== Bacillus subtilis ywqE – Tyrosine-protein phosphatase YwqE ==

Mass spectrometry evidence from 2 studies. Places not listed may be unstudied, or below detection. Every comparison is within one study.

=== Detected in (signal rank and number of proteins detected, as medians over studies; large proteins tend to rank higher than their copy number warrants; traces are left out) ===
pellicle biofilm  no. 1700 of 2500 (1 study)

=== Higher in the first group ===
ymcA deletion vs wild type, before heat shock, in Bacillus subtilis cultures grown in LB medium at 37 °C: 3x (n=3)
20 h vs 8 h of biofilm growth, in pellicle biofilm of Bacillus subtilis NCIB 3610: 1.8x (n=3)
32 h vs 8 h of biofilm growth, in pellicle biofilm of Bacillus subtilis NCIB 3610: 1.7x (n=3)